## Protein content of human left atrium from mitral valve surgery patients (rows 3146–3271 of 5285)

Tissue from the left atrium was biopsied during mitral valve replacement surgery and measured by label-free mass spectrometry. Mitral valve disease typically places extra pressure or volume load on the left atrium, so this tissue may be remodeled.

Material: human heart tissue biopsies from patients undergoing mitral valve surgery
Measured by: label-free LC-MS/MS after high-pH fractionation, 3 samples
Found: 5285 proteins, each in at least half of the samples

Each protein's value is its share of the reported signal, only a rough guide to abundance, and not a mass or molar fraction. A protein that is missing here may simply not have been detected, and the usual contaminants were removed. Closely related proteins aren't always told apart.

| gene | abundance (ppm) | found in |
| --- | --- | --- |
| RAP1GDS1 | 8.2 | 3/3 |
| TMEM201 | 8.1 | 3/3 |
| METTL26 | 8.1 | 3/3 |
| NMD3 | 8.1 | 3/3 |
| ADAMTSL4 | 8.1 | 3/3 |
| NME1 | 8.1 | 3/3 |
| COA5 | 8.1 | 3/3 |
| NAA50 | 8 | 3/3 |
| GHITM | 8 | 3/3 |
| LEMD2 | 8 | 3/3 |
| STK39 | 8 | 3/3 |
| HDGFL2 | 8 | 3/3 |
| MCC | 8 | 3/3 |
| MAPK8IP3 | 8 | 3/3 |
| DNLZ | 8 | 3/3 |
| MYG1 | 8 | 3/3 |
| ALCAM | 8 | 3/3 |
| DNAJB6 | 7.9 | 3/3 |
| RHOB | 7.9 | 3/3 |
| CDC23 | 7.9 | 3/3 |
| FAM185A | 7.9 | 3/3 |
| RAB3A | 7.9 | 3/3 |
| RCC1L | 7.9 | 3/3 |
| GCLM | 7.9 | 3/3 |
| AC017083.4 | 7.9 | 3/3 |
| KRT18 | 7.9 | 3/3 |
| DAPK3 | 7.9 | 3/3 |
| SMYD5 | 7.9 | 3/3 |
| MVD | 7.9 | 3/3 |
| PAFAH1B3 | 7.9 | 3/3 |
| PTPRC | 7.9 | 3/3 |
| CCDC69 | 7.9 | 3/3 |
| GSK3A | 7.9 | 3/3 |
| NUDCD3 | 7.9 | 3/3 |
| GRIPAP1 | 7.8 | 3/3 |
| DDRGK1 | 7.8 | 3/3 |
| TBCE | 7.8 | 3/3 |
| JAK1 | 7.8 | 3/3 |
| PLCB1 | 7.8 | 3/3 |
| GTPBP1 | 7.8 | 3/3 |
| DPYSL4 | 7.8 | 3/3 |
| MSTO1 | 7.8 | 3/3 |
| CEFIP | 7.8 | 3/3 |
| ARHGAP10 | 7.8 | 3/3 |
| EPM2A | 7.8 | 3/3 |
| ARFGEF2 | 7.8 | 3/3 |
| MTA1 | 7.8 | 3/3 |
| DPM1 | 7.7 | 3/3 |
| RWDD1 | 7.7 | 3/3 |
| LSM4 | 7.7 | 3/3 |
| GOLGA2 | 7.7 | 3/3 |
| ARFGAP2 | 7.7 | 3/3 |
| UBR3 | 7.7 | 3/3 |
| CNPY2 | 7.7 | 3/3 |
| SLC12A4 | 7.7 | 3/3 |
| UBE2G1 | 7.7 | 3/3 |
| TOP2B | 7.7 | 3/3 |
| ERGIC3 | 7.7 | 3/3 |
| SCO2 | 7.7 | 3/3 |
| OXR1 | 7.7 | 3/3 |
| DCAKD | 7.7 | 3/3 |
| RBM17 | 7.7 | 3/3 |
| DNAJC13 | 7.7 | 3/3 |
| RNF40 | 7.7 | 2/3 |
| VPS53 | 7.7 | 3/3 |
| RDH11 | 7.6 | 3/3 |
| TGFBRAP1 | 7.6 | 2/3 |
| PYM1 | 7.6 | 3/3 |
| L3HYPDH | 7.6 | 3/3 |
| SEPHS1 | 7.6 | 3/3 |
| GNB5 | 7.6 | 3/3 |
| GNAQ | 7.6 | 3/3 |
| PABPN1 | 7.6 | 3/3 |
| AP1G1 | 7.6 | 3/3 |
| RETSAT | 7.6 | 3/3 |
| ATXN2 | 7.6 | 3/3 |
| TBCD | 7.6 | 3/3 |
| RAP2B | 7.6 | 3/3 |
| MOCS2 | 7.6 | 3/3 |
| CTSH | 7.6 | 3/3 |
| RAF1 | 7.6 | 3/3 |
| ARHGAP5 | 7.5 | 3/3 |
| BAG5 | 7.5 | 3/3 |
| DCTPP1 | 7.5 | 3/3 |
| LAMTOR2 | 7.5 | 3/3 |
| KLHL31 | 7.5 | 3/3 |
| SLC4A3 | 7.5 | 3/3 |
| ABRAXAS2 | 7.5 | 3/3 |
| MRPL30 | 7.5 | 3/3 |
| PCM1 | 7.5 | 3/3 |
| MGP | 7.5 | 3/3 |
| ATAD3B | 7.5 | 3/3 |
| TBC1D13 | 7.5 | 3/3 |
| JAM3 | 7.4 | 3/3 |
| MTUS2 | 7.4 | 3/3 |
| MARK2 | 7.4 | 3/3 |
| RTN2 | 7.4 | 3/3 |
| STIM1 | 7.4 | 3/3 |
| TMA7 | 7.4 | 3/3 |
| JMJD7 | 7.4 | 3/3 |
| CRABP2 | 7.4 | 3/3 |
| HIP1R | 7.4 | 3/3 |
| IGF2BP2 | 7.4 | 3/3 |
| RMND1 | 7.4 | 3/3 |
| CIAO3 | 7.4 | 3/3 |
| ACE | 7.4 | 3/3 |
| RNF14 | 7.4 | 3/3 |
| ABCD3 | 7.4 | 3/3 |
| TNPO2 | 7.4 | 3/3 |
| SPAG7 | 7.3 | 3/3 |
| TMOD2 | 7.3 | 3/3 |
| S100A12 | 7.3 | 3/3 |
| SUSD2 | 7.3 | 3/3 |
| IRF2BP1 | 7.3 | 3/3 |
| CHMP6 | 7.3 | 3/3 |
| ART3 | 7.3 | 3/3 |
| STEAP4 | 7.3 | 3/3 |
| CENPV | 7.3 | 3/3 |
| BNIP1 | 7.3 | 3/3 |
| HMGN2 | 7.3 | 3/3 |
| GIMAP5 | 7.3 | 3/3 |
| SUGP2 | 7.2 | 3/3 |
| PHF5A | 7.2 | 3/3 |
| MGMT | 7.2 | 3/3 |
| THSD4 | 7.2 | 3/3 |
| TBL2 | 7.2 | 3/3 |